## Sus scrofa NP_999504.1 (dnaJ homolog subfamily A member 4)

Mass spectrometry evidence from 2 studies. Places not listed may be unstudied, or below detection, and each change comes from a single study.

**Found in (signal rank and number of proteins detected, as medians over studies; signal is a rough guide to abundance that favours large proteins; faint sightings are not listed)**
- skeletal muscle (thigh) | no. 800 of 1700 (1 study)
- skeletal muscle (upper arm) | no. 770 of 1600 (1 study)
- skeletal muscle | no. 940 of 1800 (2 studies, 860 to 1000)